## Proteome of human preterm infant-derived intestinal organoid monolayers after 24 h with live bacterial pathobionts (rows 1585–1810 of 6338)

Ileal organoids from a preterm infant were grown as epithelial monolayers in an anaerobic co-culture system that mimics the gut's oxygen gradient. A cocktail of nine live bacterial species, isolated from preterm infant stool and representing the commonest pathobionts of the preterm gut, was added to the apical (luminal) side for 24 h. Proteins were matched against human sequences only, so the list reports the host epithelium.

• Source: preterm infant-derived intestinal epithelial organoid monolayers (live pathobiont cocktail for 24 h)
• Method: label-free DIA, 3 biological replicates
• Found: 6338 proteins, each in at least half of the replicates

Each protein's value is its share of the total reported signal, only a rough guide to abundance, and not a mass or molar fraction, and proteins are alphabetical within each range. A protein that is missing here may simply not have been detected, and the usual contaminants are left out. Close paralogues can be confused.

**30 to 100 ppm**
gene	protein id
AARS2	Q5JTZ9
ABHD12	Q8N2K0
ABHD16A	O95870
ACADSB	P45954
ACOT11	Q8WXI4
ACSS1	Q9NUB1
ACTR1A	P61163
ADAR	P55265
AGFG1	P52594
AGL	P35573
AHCYL1	O43865
AHCYL2	Q96HN2
AIP	O00170
ALDH6A1	Q02252
ALOX5	P09917
AP1M1	Q9BXS5
AP3B1	O00203
API5	Q9BZZ5
ARHGEF16	Q5VV41
ARL8A/ARL8B	Q96BM9
ARMC10	Q8N2F6
ATAD1	Q8NBU5
ATP6AP1	Q15904
ATP6V1H	Q9UI12
AUH	Q13825
BANF1	O75531
BCAT2	O15382
BCKDHA	P12694
BROX	Q5VW32
BTF3	P20290
CALB2	P22676
CAPRIN1	Q14444
CASP6	P55212
CERS2	Q96G23
CGN	Q9P2M7
CHCHD3	Q9NX63
CHD4	Q14839
CHDH	Q8NE62
CHMP1A	Q9HD42
CHMP2A	O43633
CNBP	P62633
CORO7	P57737
CPPED1	Q9BRF8
CPVL	Q9H3G5
CRAT	P43155
CSE1L	P55060
CSRP1	P21291
CYRIB	Q9NUQ9
DNAH6	Q9C0G6
DSC2	Q02487
DYNC1LI1	Q9Y6G9
EFNB1	P98172
EFTUD2	Q15029
EIF3D	O15371
EIF3K	Q9UBQ5
EIF3L	Q9Y262
ELOVL1	Q9BW60
EMC3	Q9P0I2
ENDOD1	O94919
EPS8L1	Q8TE68
ETFDH	Q16134
FAM120B	Q96EK7
FAM83H	Q6ZRV2
FBL	P22087
FEN1	P39748
FIBP	O43427
FMC1/LUC7L2	Q96HJ9
FUBP3	Q96I24
FUS	P35637
GCNT3	O95395
GGCT	O75223
GLRX3	O76003
GMPPA	Q96IJ6
GMPR2	Q9P2T1
GNPDA1	P46926
GOLGB1	Q14789
GOLPH3	Q9H4A6
GPX2	P18283
GSDMD	P57764
GSTT1	P30711
HCCS	P53701
HMGA2	P52926
HMGN1	P05114
HMOX1	P09601
HNRNPUL1	Q9BUJ2
IAH1	Q2TAA2
IMPDH2	P12268
IPO5	O00410
ISOC2	Q96AB3
ITGB6	P18564
IVD	P26440
KIAA1217	Q5T5P2
KIAA1671	Q9BY89
KIF1B	O60333
LACTB2	Q53H82
LAMB3	Q13751
LAMC2	Q13753
LAMP2	P13473
LAMTOR3	Q9UHA4
LCT	P09848
LRBA	P50851
LRP1	Q07954
LSM4	Q9Y4Z0
LSM7	Q9UK45
LSM8	O95777
LY75	O60449
M6PR	P20645
MACROH2A2	Q9P0M6
MAP2K1	Q02750
MAP2K2	P36507
MARCHF5	Q9NX47
MAT2A	P31153
MOB1A	Q9H8S9
MPC2	O95563
MPI	P34949
MRPL11	Q9Y3B7
MRPL17	Q9NRX2
MRPL37	Q9BZE1
MRPS27	Q92552
MT-ATP6	P00846
MTARC2	Q969Z3
MUC17	Q685J3
MUC3A	Q02505
MYO7A/MYO7B	Q13402
MYOF	Q9NZM1
NAE1	Q13564
NCSTN	Q92542
NDUFA2	O43678
NDUFA6	P56556
NDUFB11	Q9NX14
NDUFS6	O75380
NEU1	Q99519
NHSL3	Q9P206
NPTN	Q9Y639
NQO2	P16083
NUDC	Q9Y266
OS9	Q13438
PBLD	P30039
PCCA	P05165
PDCD5	O14737
PDHX	O00330
PDIA5	Q14554
PDLIM2	Q96JY6
PFDN2	Q9UHV9
PFKFB2	O60825
PGP	A6NDG6
PIK3C3	Q8NEB9
PITPNA	Q00169
PLD1	Q13393
PLEKHA1	Q9HB21
PPIH	O43447
PPME1	Q9Y570
PPP1R12A	O14974
PPP3CA	Q08209
PRKAA1	Q13131
PRKCA	P17252
PRPF8	Q6P2Q9
PRPSAP1	Q14558
PRPSAP2	O60256
PSAP	P07602
PTBP3	O95758
PTGR2	Q8N8N7
PXN	P49023
PYGM	P11217
QNG1	Q5T6V5
RAB22A	Q9UL26
RAB3B	P20337
RALA	P11233
RBBP4/RBBP7	Q09028
RBM14	Q96PK6
RHOF	Q9HBH0
RIDA	P52758
RPIA	P49247
RTRAF	Q9Y224
SAFB	Q15424
SCRN2	Q96FV2
SDHC	Q99643
SEC23B	Q15437
SEC23IP	Q9Y6Y8
SEC24B	O95487
SEC63	Q9UGP8
SF3B6	Q9Y3B4
SGTA	O43765
SH3KBP1	Q96B97
SLC31A1	O15431
SLC35A3	Q9Y2D2
SLC35B2	Q8TB61
SLC44A4	Q53GD3
SLK	Q9H2G2
SMAD3/SMAD2	P84022
SMDT1	Q9H4I9
SNAP23	O00161
SNRNP200	O75643
SNRNP70	P08621
SPINT2	O43291
SRRT	Q9BXP5
SRSF2	Q01130
SSRP1	Q08945
STAMBP	O95630
STXBP3	O00186
SUMF2	Q8NBJ7
SUMO1	P63165
SYAP1	Q96A49
TBL2	Q9Y4P3
THOC7	Q6I9Y2
TIMM50	Q3ZCQ8
TJP3	O95049
TMEM41A	Q96HV5
TOLLIP	Q9H0E2
TOM1	O60784
TP53I3	Q53FA7
TRA2A	Q13595
TRAM1	Q15629
TRIP10	Q15642
TSN	Q15631
UBA3	Q8TBC4
UBQLN1	Q9UMX0
UCHL3	P15374
USP7	Q93009
VAMP8	Q9BV40
VPS4A	Q9UN37
VWA5A	O00534
WDR5	P61964
XDH	P47989
XPO1	O14980
ZYX	Q15942